Reep2, Receptor expression-enhancing protein 2, Mus musculus

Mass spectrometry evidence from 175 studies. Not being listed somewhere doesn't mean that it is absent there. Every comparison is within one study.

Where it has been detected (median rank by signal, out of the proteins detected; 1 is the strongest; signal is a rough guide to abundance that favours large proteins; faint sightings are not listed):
* primary neurons	#360 of 9200 (1 study)
* oocytes and preimplantation embryos	#620 of 2600 (1 study)
* late 2-cell embryo	#1100 of 5200 (2 studies, 1000 to 1300)
* late 1-cell embryo	#1300 of 5200 (2 studies)
* forebrain excitatory neurons	#1200 of 4700 (1 study)
* dorsal root ganglion	#1600 of 7900 (3 studies, 1600 to 2200)
* MII oocytes	#1300 of 5200 (3 studies, 1100 to 1400)
* dentate gyrus	#1300 of 4700 (1 study)
* full-grown oocytes	#1100 of 3200 (2 studies, 840 to 1300)
* 4-cell embryo	#1200 of 3600 (2 studies, 1000 to 1400)
* 1-cell embryo	#1000 of 2500 (1 study)
* mixed forebrain culture	#1200 of 3300 (1 study)
* hypothalamus	#1700 of 6200 (6 studies, 1000 to 2200)
* cortical neurons (Mus musculus with West Nile virus)	#1600 of 4800 (1 study)
* thalamus	#2200 of 8800 (1 study)
* cerebellum	#1700 of 5700 (8 studies, middle half 1600 to 1800)
* nucleus accumbens	#1400 of 3400 (2 studies, 900 to 1800)
* cerebral cortex	#1700 of 5000 (13 studies, middle half 1400 to 2300)
* oocytes	#1100 of 2000 (6 studies, 500 to 1600)
* hippocampal neurons	#2100 of 7300 (2 studies, 2000 to 2300)
* embryonic cerebral cortex	#2000 of 6200 (2 studies, 1300 to 2700)
* striatum	#1900 of 5400 (8 studies, middle half 1700 to 2000)
* cortical neurons	#1900 of 5200 (8 studies, middle half 1600 to 2400)
* frontal cortex	#1900 of 5400 (2 studies, 1900 to 2000)
* midbrain	#1900 of 5100 (1 study)
* olfactory bulb	#1900 of 5200 (2 studies, 1600 to 2200)
* brain	#2000 of 5600 (37 studies, middle half 1700 to 2600)
* cortex	#1800 of 4200 (3 studies, 1100 to 2000)
* dentate gyrus granule cell layer	#1700 of 3700 (1 study)
* hippocampal CA pyramidal cell layer	#1700 of 3800 (1 study)
* hippocampus	#2000 of 5000 (28 studies, middle half 1700 to 2400)
* Purkinje cells	#1500 of 2600 (1 study)
* 2-cell embryo	#1400 of 2200 (1 study)
* medial prefrontal cortex	#1500 of 2400 (1 study)
* spinal cord	#1800 of 3500 (3 studies, 1400 to 2200)
* ventral tegmental area	#1800 of 3200 (1 study)
* prefrontal cortex	#2300 of 5600 (4 studies, 850 to 3200)
* corpus callosum	#2200 of 5100 (2 studies, 1000 to 3500)
* brainstem	#2300 of 5000 (2 studies, 2300 to 2400)
* cortico-hippocampal neurons	#2200 of 3800 (1 study)
* lens	#2000 of 3200 (1 study)
* Neuro-2a cells	#3100 of 7200 (2 studies, 1800 to 4500)
* cultured hippocampal neurons	#2600 of 4400 (1 study)
* retina	#3000 of 5800 (7 studies, 1800 to 3300)
* testis	#3700 of 8400 (3 studies, 2600 to 4100)
* brain endothelial cells	#3100 of 5800 (2 studies, 2500 to 3700)
* liver	#4500 of 11000 (1 study)
* forebrain	#3000 of 4700 (2 studies, 1100 to 4900)
* spinal cord stem cell cultures	#3200 of 4900 (1 study)
* sciatic nerve	#4000 of 6700 (4 studies, 2300 to 4600)
* MIN6 cells	#4500 of 8300 (1 study)
* kidney	#4900 of 8700 (2 studies, 4500 to 5400)
* pancreatic islets	#5100 of 8500 (2 studies, 4300 to 5900)
* CD8+ T cells	#5100 of 7900 (1 study)

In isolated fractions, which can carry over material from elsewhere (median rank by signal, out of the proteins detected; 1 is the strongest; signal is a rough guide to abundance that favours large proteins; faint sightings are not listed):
* cerebral cortex, synaptic fraction	#400 of 1700 (1 study)
* cortical neuron neurites, neurites	#830 of 4500 (1 study)
* cerebral cortex, synaptosomes	#1300 of 6400 (2 studies, 1200 to 1400)
* cerebral cortex, synaptoneurosomes	#1500 of 8600 (1 study)
* hippocampus, synaptosomes	#1400 of 6400 (2 studies, 1200 to 1500)
* hippocampus, cytosol	#1600 of 7800 (1 study)
* cortical neuron soma, soma	#1400 of 5800 (1 study)
* cerebral cortex, cytosol	#1700 of 8200 (1 study)
* striatum, synaptosomes	#2200 of 7800 (1 study)

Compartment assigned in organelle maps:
* endoplasmic reticulum	cortical neurons, primary neurons

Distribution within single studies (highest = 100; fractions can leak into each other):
* late 1-cell embryo 100, late 2-cell embryo 99, 4-cell embryo 95, MII oocytes 93, down to blastocyst 10
* brain 100, liver 26, kidney 17
* brain 100, stomach 17, large intestine 13
* dorsal root ganglion 100, dorsal spinal cord 82, sciatic nerve 21
* fractions of neural stem cells: nucleus 100, whole 55, cytosol 42

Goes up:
* membrane fraction of bone marrow cells from INR leukemic mice co-cultured with bone marrow endothelial cells | Compound 27 Elovl1 inhibitor (7 days) vs vehicle | 1.7x (n=3)
* neocortex lysate of CD-1 mice | E15.5 vs E14 | 2.2x (n=3)
* polysome fraction from neocortex of CD-1 mice | E17 vs E15.5 | 1.9x (n=3)
* oocytes isolated from mouse ovaries | postnatal day 5 vs day 2 | 2.9x (n=6)
* oocytes isolated from mouse ovaries | postnatal day 10 vs day 5 | 2.4x (n=6)

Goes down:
* mouse oocytes and preimplantation embryos | 8-cell embryo vs 4-cell embryo | 1.6x (n=3)
* blastocysts from C57BL/6J female x PWK/PhJ male mice, cultured in vitro from 8-cell embryos vs full-grown oocytes of C57BL/6J female mice | blastocyst vs full-grown oocyte | quantified only in Full-grown oocyte (n=2)
* oocyte-like cells (mini-oocytes) induced in culture from mouse embryonic stem cells vs fully grown oocytes collected from ovaries of mice | 4F mini-oocytes (day 21) vs in vivo fully grown oocytes | 36x (n=3)
* oocyte-like cells (mini-oocytes) induced in culture from mouse embryonic stem cells vs fully grown oocytes collected from ovaries of mice | 8F mini-oocytes (day 21) vs in vivo fully grown oocytes | 13x (n=3)
* mouse oocytes and preimplantation embryos | morula vs 8-cell embryo | 1.6x (n=3)

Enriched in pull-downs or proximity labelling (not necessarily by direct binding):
* streptavidin pull-downs of biotinylated proteins from isolated cortical blood vessels of adult mice with astrocyte-specific AAV expression | astrocyte TurboID endfoot pull-down vs tdTomato control pull-down, both PBS-injected | quantified only in TurboID PBS (n=3)
* biotinylated proteins captured from hippocampal CA1 pyramidal neurons of mice | PSD95 intrabody-TurboID vs control TurboID, AppNL-G-F mice, 1 month | 2.3x (n=4)

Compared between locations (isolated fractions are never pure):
* Mus musculus | brain capillary fraction vs whole brain lysate | 2.5x lower (n=4)
* Mus musculus | isolated brain endothelial cells vs full brain tissue | 4.5x lower (n=4)
* Mus musculus | hippocampus vs cerebral cortex | 1.8x lower (n=16)
* Mus musculus | kidney vs brain | 5.9x lower (n=2)
* Mus musculus | liver vs brain | 3.9x lower (n=2)
* mouse neural stem cells | nucleus vs whole cell input | 1.8x higher (n=4)
* mouse neural stem cells | nucleus vs cytosol | 2.3x higher (n=4)